SNX6 (Sorting nexin) in Sus scrofa

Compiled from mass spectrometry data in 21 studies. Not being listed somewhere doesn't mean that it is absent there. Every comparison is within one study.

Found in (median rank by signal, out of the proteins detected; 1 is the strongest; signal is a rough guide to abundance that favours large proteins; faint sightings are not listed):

endometrium — #710 of 5100 (1 study)
lung — #900 of 4600 (1 study)
pancreatic ductal organoids — #1300 of 8300 (1 study)
airway leukocytes — #720 of 2400 (1 study)
anterior pituitary cells — #1300 of 6400 (1 study)
lung lower lobe — #920 of 3200 (1 study)
pituitary gland — #1300 of 6400 (1 study)
lung upper lobe — #910 of 2900 (1 study)
pancreas — #1600 of 6500 (2 studies, 1100 to 2100)
breast — #940 of 2200 (1 study)
lung — #1300 of 4200 (2 studies, 1000 to 1600)
liver — #1600 of 5600 (1 study)
kidney — #1200 of 3300 (1 study)
jejunum (Sus scrofa domesticus with Porcine epidemic diarrhea virus) — #760 of 1300 (1 study)
jejunum — #780 of 1300 (1 study)
IPEC-J2 cells — #1100 of 2000 (1 study)
longissimus dorsi muscle — #1900 of 5100 (1 study)
jejunum — #1600 of 3500 (1 study)
caudate nucleus — #2000 of 5100 (1 study)
granulosa cells — #1600 of 3100 (1 study)
cerebral cortex — #2000 of 4600 (1 study)
skeletal muscle — #1600 of 3000 (1 study)
stomach fundus — #1500 of 2400 (1 study)
artery — #1400 of 2100 (1 study)
duodenum — #1900 of 3500 (1 study)
heart left ventricle — #2100 of 3500 (1 study)
stomach pylorus — #2000 of 3000 (1 study)
distal colon — #2200 of 3200 (1 study)